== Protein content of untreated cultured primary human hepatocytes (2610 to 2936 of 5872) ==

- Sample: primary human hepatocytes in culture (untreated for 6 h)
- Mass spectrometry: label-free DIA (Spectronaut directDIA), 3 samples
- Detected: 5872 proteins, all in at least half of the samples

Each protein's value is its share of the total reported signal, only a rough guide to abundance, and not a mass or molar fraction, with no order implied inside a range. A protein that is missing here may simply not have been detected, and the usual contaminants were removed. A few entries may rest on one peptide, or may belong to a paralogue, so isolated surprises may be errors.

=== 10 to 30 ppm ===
- AAMP – Angio-associated migratory cell protein [Q13685]
- AARS2 – Alanine--tRNA ligase, mitochondrial [Q5JTZ9]
- ABCB8 – Mitochondrial potassium channel ATP-binding subunit [Q9NUT2]
- ABRAXAS2 – BRISC complex subunit Abraxas 2 [Q15018]
- ACOT4 – Peroxisomal succinyl-coenzyme A thioesterase [Q8N9L9]
- ACOT7 – Cytosolic acyl coenzyme A thioester hydrolase [O00154]
- ACTR10 – Actin-related protein 10 [Q9NZ32]
- ADD3 – Gamma-adducin [Q9UEY8]
- ADPGK – ADP-dependent glucokinase [Q9BRR6]
- AIP – AH receptor-interacting protein [O00170]
- ALG1 – Chitobiosyldiphosphodolichol beta-mannosyltransferase [Q9BT22]
- ALG12 – Dol-P-Man:Man(7)GlcNAc(2)-PP-Dol alpha-1,6-mannosyltransferase [Q9BV10]
- ANKEF1 – Ankyrin repeat and EF-hand domain-containing protein 1 [Q9NU02]
- AP3B1 – AP-3 complex subunit beta-1 [O00203]
- AP3D1 – AP-3 complex subunit delta-1 [O14617]
- AP3S1 – AP-3 complex subunit sigma-1 [Q92572]
- APOL1 – Apolipoprotein L1 [O14791]
- APOM – Apolipoprotein M [O95445]
- ARHGEF10L – Rho guanine nucleotide exchange factor 10-like protein [Q9HCE6]
- ARMCX3 – Armadillo repeat-containing X-linked protein 3 [Q9UH62]
- ASNS – Asparagine synthetase [glutamine-hydrolyzing] [P08243]
- ASPSCR1 – Tether containing UBX domain for GLUT4 [Q9BZE9]
- ATG3 – Ubiquitin-like-conjugating enzyme ATG3 [Q9NT62]
- ATG7 – Ubiquitin-like modifier-activating enzyme ATG7 [O95352]
- ATP2B4 – Plasma membrane calcium-transporting ATPase 4 [P23634]
- ATP6V0A1 – V-type proton ATPase 116 kDa subunit a 1 [Q93050]
- ATP6V1H – V-type proton ATPase subunit H [Q9UI12]
- ATPAF2 – ATP synthase mitochondrial F1 complex assembly factor 2 [Q8N5M1]
- ATXN10 – Ataxin-10 [Q9UBB4]
- AUP1 – Lipid droplet-regulating VLDL assembly factor AUP1 [Q9Y679]
- B3GAT3 – Galactosylgalactosylxylosylprotein 3-beta-glucuronosyltransferase 3 [O94766]
- BAIAP2L1 – BAR/IMD domain-containing adapter protein 2-like 1 [Q9UHR4]
- BAZ1B – Tyrosine-protein kinase BAZ1B [Q9UIG0]
- BIN1 – Myc box-dependent-interacting protein 1 [O00499]
- BOP1 – Ribosome biogenesis protein BOP1 [Q14137]
- BROX – BRO1 domain-containing protein BROX [Q5VW32]
- C19orf12 – Protein C19orf12 [Q9NSK7]
- C1RL – Complement C1r subcomponent-like protein [Q9NZP8]
- C2CD5 – C2 domain-containing protein 5 [Q86YS7]
- CASP4 – Caspase-4 [P49662]
- CC2D1A – Coiled-coil and C2 domain-containing protein 1A [Q6P1N0]
- CCDC50 – Coiled-coil domain-containing protein 50 [Q8IVM0]
- CCDC51 – Mitochondrial potassium channel [Q96ER9]
- CCDC6 – Coiled-coil domain-containing protein 6 [Q16204]
- CDC34 – Ubiquitin-conjugating enzyme E2 R1 [P49427]
- CDH1 – Cadherin-1 [P12830]
- CDK6 – Cyclin-dependent kinase 6 [Q00534]
- CDNF – Cerebral dopamine neurotrophic factor [Q49AH0]
- CENPV – Centromere protein V [Q7Z7K6]
- CES3 – Carboxylesterase 3 [Q6UWW8]
- CFHR1 – Complement factor H-related protein 1 [Q03591]
- CHCHD4 – Mitochondrial intermembrane space import and assembly protein 40 [Q8N4Q1]
- CHD4 – Chromodomain-helicase-DNA-binding protein 4 [Q14839]
- CHERP – Calcium homeostasis endoplasmic reticulum protein [Q8IWX8]
- CHMP1A – Charged multivesicular body protein 1a [Q9HD42]
- CHMP2B – Charged multivesicular body protein 2b [Q9UQN3]
- CHMP6 – Charged multivesicular body protein 6 [Q96FZ7]
- CHORDC1 – Cysteine and histidine-rich domain-containing protein 1 [Q9UHD1]
- CISD3 – CDGSH iron-sulfur domain-containing protein 3, mitochondrial [P0C7P0]
- CKAP5 – Cytoskeleton-associated protein 5 [Q14008]
- CLMN – Calmin [Q96JQ2]
- COL18A1 – Collagen alpha-1(XVIII) chain [P39060]
- COTL1 – Coactosin-like protein [Q14019]
- CRELD2 – Protein disulfide isomerase CRELD2 [Q6UXH1]
- CSNK1A1 – Casein kinase I isoform alpha [P48729]
- CSNK2A2 – Casein kinase II subunit alpha' [P19784]
- CTPS2 – CTP synthase 2 [Q9NRF8]
- CUL2 – Cullin-2 [Q13617]
- CUL3 – Cullin-3 [Q13618]
- CUL5 – Cullin-5 [Q93034]
- DAP3 – Small ribosomal subunit protein mS29 [P51398]
- DCAF8 – DDB1- and CUL4-associated factor 8 [Q5TAQ9]
- DCAKD – Dephospho-CoA kinase domain-containing protein [Q8WVC6]
- DCTN4 – Dynactin subunit 4 [Q9UJW0]
- DDX19B – ATP-dependent RNA helicase DDX19B [Q9UMR2]
- DDX23 – Probable ATP-dependent RNA helicase DDX23 [Q9BUQ8]
- DDX3Y – ATP-dependent RNA helicase DDX3Y [O15523]
- DDX56 – Probable ATP-dependent RNA helicase DDX56 [Q9NY93]
- DGLUCY – D-glutamate cyclase, mitochondrial [Q7Z3D6]
- DHRSX – Polyprenol dehydrogenase [Q8N5I4]
- DIP2B – Disco-interacting protein 2 homolog B [Q9P265]
- DYNC1LI1 – Cytoplasmic dynein 1 light intermediate chain 1 [Q9Y6G9]
- DYNLRB2 – Dynein light chain roadblock-type 2 [Q8TF09]
- DYSF – Dysferlin [O75923]
- EARS2 – Nondiscriminating glutamyl-tRNA synthetase EARS2, mitochondrial [Q5JPH6]
- EEFSEC – Selenocysteine-specific elongation factor [P57772]
- EGLN1 – Egl nine homolog 1 [Q9GZT9]
- EIF1AY – Eukaryotic translation initiation factor 1A, Y-chromosomal [O14602]
- ELAC2 – Zinc phosphodiesterase ELAC protein 2 [Q9BQ52]
- ELP1 – Elongator complex protein 1 [O95163]
- ERGIC3 – Endoplasmic reticulum-Golgi intermediate compartment protein 3 [Q9Y282]
- EXOC7 – Exocyst complex component 7 [Q9UPT5]
- F5 – Coagulation factor V [P12259]
- FABP3 – Fatty acid-binding protein, heart [P05413]
- FADS2 – Acyl-CoA 6-desaturase [O95864]
- FAM3C – Protein FAM3C [Q92520]
- FEN1 – Flap endonuclease 1 [P39748]
- FHL1 – Four and a half LIM domains protein 1 [Q13642]
- FNTA – Protein farnesyltransferase/geranylgeranyltransferase type-1 subunit alpha [P49354]
- FXR1 – RNA-binding protein FXR1 [P51114]
- GBF1 – Golgi-specific brefeldin A-resistance guanine nucleotide exchange factor 1 [Q92538]
- GCH1 – GTP cyclohydrolase 1 [P30793]
- GCK – Hexokinase-4 [P35557]
- GGACT – Gamma-glutamylaminecyclotransferase [Q9BVM4]
- GLA – Alpha-galactosidase A [P06280]
- GNAI1 – Guanine nucleotide-binding protein G(i) subunit alpha-1 [P63096]
- GNAQ – Guanine nucleotide-binding protein G(q) subunit alpha [P50148]
- GNL1 – Guanine nucleotide-binding protein-like 1 [P36915]
- GOLIM4 – Golgi integral membrane protein 4 [O00461]
- GOSR1 – Golgi SNAP receptor complex member 1 [O95249]
- GRB14 – Growth factor receptor-bound protein 14 [Q14449]
- GRM1 – Metabotropic glutamate receptor 1 [Q13255]
- GRSF1 – G-rich sequence factor 1 [Q12849]
- GTPBP4 – GTP-binding protein 4 [Q9BZE4]
- GYG1 – Glycogenin-1 [P46976]
- HAX1 – HCLS1-associated protein X-1 [O00165]
- HEBP2 – Heme-binding protein 2 [Q9Y5Z4]
- HECTD1 – E3 ubiquitin-protein ligase HECTD1 [Q9ULT8]
- HLA-DRB1 – HLA class II histocompatibility antigen, DRB1 beta chain [P01911]
- HSPA6 – Heat shock 70 kDa protein 6 [P17066]
- IFIT3 – Interferon-induced protein with tetratricopeptide repeats 3 [O14879]
- IGHG2 – Immunoglobulin heavy constant gamma 2 [P01859]
- ISG15 – Ubiquitin-like protein ISG15 [P05161]
- ISG20 – Interferon-stimulated gene 20 kDa protein [Q96AZ6]
- ITPKC – Inositol-trisphosphate 3-kinase C [Q96DU7]
- ITPRID2 – Protein ITPRID2 [P28290]
- ITSN1 – Intersectin-1 [Q15811]
- KCTD21 – BTB/POZ domain-containing protein KCTD21 [Q4G0X4]
- KPNA2 – Importin subunit alpha-1 [P52292]
- LANCL2 – LanC-like protein 2 [Q9NS86]
- LEMD2 – LEM domain-containing protein 2 [Q8NC56]
- LIMA1 – LIM domain and actin-binding protein 1 [Q9UHB6]
- LIMS2 – LIM and senescent cell antigen-like-containing domain protein 2 [Q7Z4I7]
- LIPA – Lysosomal acid lipase/cholesteryl ester hydrolase [P38571]
- LLGL2 – LLGL scribble cell polarity complex component 2 [Q6P1M3]
- LMF1 – Lipase maturation factor 1 [Q96S06]
- LRATD2 – Protein LRATD2 [Q96KN1]
- LRRC57 – Leucine-rich repeat-containing protein 57 [Q8N9N7]
- LSM2 – U6 snRNA-associated Sm-like protein LSm2 [Q9Y333]
- MAGOH – Protein mago nashi homolog [P61326]
- MAN2B2 – Epididymis-specific alpha-mannosidase [Q9Y2E5]
- MAP2K4 – Dual specificity mitogen-activated protein kinase kinase 4 [P45985]
- MAPRE1 – Microtubule-associated protein RP/EB family member 1 [Q15691]
- MARS2 – Methionine--tRNA ligase, mitochondrial [Q96GW9]
- MCL1 – Induced myeloid leukemia cell differentiation protein Mcl-1 [Q07820]
- MDN1 – Midasin [Q9NU22]
- ME1 – NADP-dependent malic enzyme [P48163]
- METAP1 – Methionine aminopeptidase 1 [P53582]
- MFN1 – Mitofusin-1 [Q8IWA4]
- MIPEP – Mitochondrial intermediate peptidase [Q99797]
- MLXIPL – Carbohydrate-responsive element-binding protein [Q9NP71]
- MPDZ – Multiple PDZ domain protein [O75970]
- MPHOSPH10 – U3 small nucleolar ribonucleoprotein protein MPP10 [O00566]
- MRM3 – rRNA methyltransferase 3, mitochondrial [Q9HC36]
- MRPL15 – Large ribosomal subunit protein uL15m [Q9P015]
- MRPL24 – Large ribosomal subunit protein uL24m [Q96A35]
- MRPL41 – Large ribosomal subunit protein mL41 [Q8IXM3]
- MRPL45 – Large ribosomal subunit protein mL45 [Q9BRJ2]
- MRPL47 – Large ribosomal subunit protein uL29m [Q9HD33]
- MRPS24 – Small ribosomal subunit protein uS3m [Q96EL2]
- MRPS31 – Small ribosomal subunit protein mS31 [Q92665]
- MRPS35 – Small ribosomal subunit protein mS35 [P82673]
- MSMO1 – Methylsterol monooxygenase 1 [Q15800]
- MST1 – Hepatocyte growth factor-like protein [P26927]
- MT-CO1 – Cytochrome c oxidase subunit 1 [P00395]
- MT-CYB – Cytochrome b [P00156]
- MT-ND5 – NADH-ubiquinone oxidoreductase chain 5 [P03915]
- MTOR – Serine/threonine-protein kinase mTOR [P42345]
- MYO6 – Unconventional myosin-VI [Q9UM54]
- NAPG – Gamma-soluble NSF attachment protein [Q99747]
- NCBP1 – Nuclear cap-binding protein subunit 1 [Q09161]
- NCSTN – Nicastrin [Q92542]
- NDUFA1 – NADH dehydrogenase [ubiquinone] 1 alpha subcomplex subunit 1 [O15239]
- NDUFV3 – NADH dehydrogenase [ubiquinone] flavoprotein 3, mitochondrial [P56181]
- NFKB1 – Nuclear factor NF-kappa-B p105 subunit [P19838]
- NFKB2 – Nuclear factor NF-kappa-B p100 subunit [Q00653]
- NHLRC2 – NHL repeat-containing protein 2 [Q8NBF2]
- NHP2 – H/ACA ribonucleoprotein complex subunit 2 [Q9NX24]
- NIPSNAP2 – Protein NipSnap homolog 2 [O75323]
- NMD3 – 60S ribosomal export protein NMD3 [Q96D46]
- NOC2L – Nucleolar complex protein 2 homolog [Q9Y3T9]
- NOL6 – Nucleolar protein 6 [Q9H6R4]
- NR2C2AP – Nuclear receptor 2C2-associated protein [Q86WQ0]
- NT5C2 – Cytosolic purine 5'-nucleotidase [P49902]
- NTMT1 – N-terminal Xaa-Pro-Lys N-methyltransferase 1 [Q9BV86]
- NUBPL – Iron-sulfur cluster transfer protein NUBPL [Q8TB37]
- NUCB1 – Nucleobindin-1 [Q02818]
- NUDT19 – Acyl-coenzyme A diphosphatase NUDT19 [A8MXV4]
- NUDT3 – Diphosphoinositol polyphosphate phosphohydrolase 1 [O95989]
- NUMA1 – Nuclear mitotic apparatus protein 1 [Q14980]
- NUP107 – Nuclear pore complex protein Nup107 [P57740]
- NUP210 – Nuclear pore membrane glycoprotein 210 [Q8TEM1]
- NUP214 – Nuclear pore complex protein Nup214 [P35658]
- NUP50 – Nuclear pore complex protein Nup50 [Q9UKX7]
- OGT – UDP-N-acetylglucosamine--peptide N-acetylglucosaminyltransferase 110 kDa subunit [O15294]
- OSTF1 – Osteoclast-stimulating factor 1 [Q92882]
- OTULIN – Ubiquitin thioesterase otulin [Q96BN8]
- PAFAH2 – Platelet-activating factor acetylhydrolase 2, cytoplasmic [Q99487]
- PAIP1 – Polyadenylate-binding protein-interacting protein 1 [Q9H074]
- PALS2 – Protein PALS2 [Q9NZW5]
- PAM16 – Mitochondrial import inner membrane translocase subunit TIM16 [Q9Y3D7]
- PANK2 – Pantothenate kinase 2, mitochondrial [Q9BZ23]
- PARP12 – Protein mono-ADP-ribosyltransferase PARP12 [Q9H0J9]
- PARS2 – Probable proline--tRNA ligase, mitochondrial [Q7L3T8]
- PBXIP1 – Pre-B-cell leukemia transcription factor-interacting protein 1 [Q96AQ6]
- PDCD10 – Programmed cell death protein 10 [Q9BUL8]
- PEX3 – Peroxisomal biogenesis factor 3 [P56589]
- PFAS – Phosphoribosylformylglycinamidine synthase [O15067]
- PIGR – Polymeric immunoglobulin receptor [P01833]
- PITPNA – Phosphatidylinositol transfer protein alpha isoform [Q00169]
- PKDREJ – Polycystin family receptor for egg jelly [Q9NTG1]
- PLAA – Phospholipase A-2-activating protein [Q9Y263]
- PLEKHA6 – Pleckstrin homology domain-containing family A member 6 [Q9Y2H5]
- PLEKHA7 – Pleckstrin homology domain-containing family A member 7 [Q6IQ23]
- PML – Protein PML [P29590]
- POLR1C – DNA-directed RNA polymerases I and III subunit RPAC1 [O15160]
- POTEF – POTE ankyrin domain family member F [A5A3E0]
- POTEKP – Putative beta-actin-like protein 3 [Q9BYX7]
- PPM1B – Protein phosphatase 1B [O75688]
- PPP1R12A – Protein phosphatase 1 regulatory subunit 12A [O14974]
- PPP2R5A – Serine/threonine-protein phosphatase 2A 56 kDa regulatory subunit alpha isoform [Q15172]
- PPP3CA – Protein phosphatase 3 catalytic subunit alpha [Q08209]
- PPP4C – Serine/threonine-protein phosphatase 4 catalytic subunit [P60510]
- PPP6C – Serine/threonine-protein phosphatase 6 catalytic subunit [O00743]
- PRPF6 – Pre-mRNA-processing factor 6 [O94906]
- PSME4 – Proteasome activator complex subunit 4 [Q14997]
- PSPC1 – Paraspeckle component 1 [Q8WXF1]
- PTCD3 – Small ribosomal subunit protein mS39 [Q96EY7]
- PUS1 – Pseudouridylate synthase 1 homolog [Q9Y606]
- QKI – KH domain-containing RNA-binding protein QKI [Q96PU8]
- RAB33B – Ras-related protein Rab-33B [Q9H082]
- RAB35 – Ras-related protein Rab-35 [Q15286]
- RAB3GAP2 – Rab3 GTPase-activating protein non-catalytic subunit [Q9H2M9]
- RAB4B – Ras-related protein Rab-4B [P61018]
- RAB6C – Ras-related protein Rab-6C [Q9H0N0]
- RAB9A – Ras-related protein Rab-9A [P51151]
- RAD21 – Double-strand-break repair protein rad21 homolog [O60216]
- RAE1 – mRNA export factor RAE1 [P78406]
- RANBP6 – Ran-binding protein 6 [O60518]
- RBM12 – RNA-binding protein 12 [Q9NTZ6]
- RBM3 – RNA-binding protein 3 [P98179]
- RCC1L – RCC1-like G exchanging factor-like protein [Q96I51]
- RDH5 – Retinol dehydrogenase 5 [Q92781]
- RECQL – ATP-dependent DNA helicase Q1 [P46063]
- RHOC – Rho-related GTP-binding protein RhoC [P08134]
- RHOG – Rho-related GTP-binding protein RhoG [P84095]
- RIC8A – Chaperone Ric-8A [Q9NPQ8]
- RNF114 – E3 ubiquitin-protein ligase RNF114 [Q9Y508]
- RPE – Ribulose-phosphate 3-epimerase [Q96AT9]
- RPP40 – Ribonuclease P protein subunit p40 [O75818]
- RRAGA – Ras-related GTP-binding protein A [Q7L523]
- RRP12 – RRP12-like protein [Q5JTH9]
- SART1 – U4/U6.U5 tri-snRNP-associated protein 1 [O43290]
- SDC1 – Syndecan-1 [P18827]
- SEH1L – Nucleoporin SEH1 [Q96EE3]
- SELENOF – Selenoprotein F [O60613]
- SELENOO – Protein adenylyltransferase SelO, mitochondrial [Q9BVL4]
- SEPTIN10 – Septin-10 [Q9P0V9]
- SFXN3 – Sideroflexin-3 [Q9BWM7]
- SKP1 – S-phase kinase-associated protein 1 [P63208]
- SLC16A2 – Monocarboxylate transporter 8 [P36021]
- SLC20A2 – Sodium-dependent phosphate transporter 2 [Q08357]
- SLC25A46 – Mitochondrial outer membrane protein SLC25A46 [Q96AG3]
- SLC26A1 – Sulfate anion transporter 1 [Q9H2B4]
- SLC30A7 – Zinc transporter 7 [Q8NEW0]
- SLC35A4 – SLC35A4 upstream open reading frame protein [L0R6Q1]
- SLC44A1 – Choline transporter-like protein 1 [Q8WWI5]
- SMU1 – WD40 repeat-containing protein SMU1 [Q2TAY7]
- SNAP29 – Synaptosomal-associated protein 29 [O95721]
- SNF8 – Vacuolar-sorting protein SNF8 [Q96H20]
- SNRPB2 – U2 small nuclear ribonucleoprotein B'' [P08579]
- SNX12 – Sorting nexin-12 [Q9UMY4]
- SNX27 – Sorting nexin-27 [Q96L92]
- SON – Protein SON [P18583]
- SOWAHC – Ankyrin repeat domain-containing protein SOWAHC [Q53LP3]
- SPATS2L – SPATS2-like protein [Q9NUQ6]
- SPNS1 – Protein spinster homolog 1 [Q9H2V7]
- SRSF11 – Serine/arginine-rich splicing factor 11 [Q05519]
- STAT2 – Signal transducer and activator of transcription 2 [P52630]
- STAT6 – Signal transducer and activator of transcription 6 [P42226]
- STAU2 – Double-stranded RNA-binding protein Staufen homolog 2 [Q9NUL3]
- STX4 – Syntaxin-4 [Q12846]
- STX5 – Syntaxin-5 [Q13190]
- SYNPO – Synaptopodin [Q8N3V7]
- SYVN1 – E3 ubiquitin-protein ligase synoviolin [Q86TM6]
- TACC2 – Transforming acidic coiled-coil-containing protein 2 [O95359]
- TACO1 – Translational activator of cytochrome c oxidase 1 [Q9BSH4]
- TAPT1 – Transmembrane anterior posterior transformation protein 1 homolog [Q6NXT6]
- TCEA3 – Transcription elongation factor A protein 3 [O75764]
- THEM4 – Acyl-coenzyme A thioesterase THEM4 [Q5T1C6]
- THUMPD1 – THUMP domain-containing protein 1 [Q9NXG2]
- TIMM21 – Mitochondrial import inner membrane translocase subunit Tim21 [Q9BVV7]
- TMEM230 – Transmembrane protein 230 [Q96A57]
- TOM1 – Target of Myb1 membrane trafficking protein [O60784]
- TOMM20 – Mitochondrial import receptor subunit TOM20 homolog [Q15388]
- TOP2B – DNA topoisomerase 2-beta [Q02880]
- TOR1B – Torsin-1B [O14657]
- TRA2A – Transformer-2 protein homolog alpha [Q13595]
- TRAM1 – Translocating chain-associated membrane protein 1 [Q15629]
- TRAPPC1 – Trafficking protein particle complex subunit 1 [Q9Y5R8]
- TRIM4 – E3 ubiquitin-protein ligase TRIM4 [Q9C037]
- TRNT1 – CCA tRNA nucleotidyltransferase 1, mitochondrial [Q96Q11]
- TSG101 – Tumor susceptibility gene 101 protein [Q99816]
- TTC4 – Tetratricopeptide repeat protein 4 [O95801]
- TUBG1 – Tubulin gamma-1 chain [P23258]
- U2SURP – U2 snRNP-associated SURP motif-containing protein [O15042]
- UBA3 – NEDD8-activating enzyme E1 catalytic subunit [Q8TBC4]
- UBAC2 – Ubiquitin-associated domain-containing protein 2 [Q8NBM4]
- UBL5 – Ubiquitin-like protein 5 [Q9BZL1]
- UGT2A2 – UDP-glucuronosyltransferase 2A2 [P0DTE5]
- UNC45A – Protein unc-45 homolog A [Q9H3U1]
- UQCRH – Cytochrome b-c1 complex subunit 6, mitochondrial [P07919]
- USP15 – Ubiquitin carboxyl-terminal hydrolase 15 [Q9Y4E8]
- USP34 – Ubiquitin carboxyl-terminal hydrolase 34 [Q70CQ2]
- USP39 – Ubiquitin carboxyl-terminal hydrolase 39 [Q53GS9]
- UTRN – Utrophin [P46939]
- VAMP7 – Vesicle-associated membrane protein 7 [P51809]
- VPS45 – Vacuolar protein sorting-associated protein 45 [Q9NRW7]
- VPS4A – Vacuolar protein sorting-associated protein 4A [Q9UN37]
- WASHC4 – WASH complex subunit 4 [Q2M389]
- XPO5 – Exportin-5 [Q9HAV4]
- YIPF3 – Protein YIPF3 [Q9GZM5]
- YIPF4 – Protein YIPF4 [Q9BSR8]
- YME1L1 – ATP-dependent zinc metalloprotease YME1L1 [Q96TA2]
- ZNF326 – DBIRD complex subunit ZNF326 [Q5BKZ1]
- ZNF622 – Cytoplasmic 60S subunit biogenesis factor ZNF622 [Q969S3]
- ZNF706 – Zinc finger protein 706 [Q9Y5V0]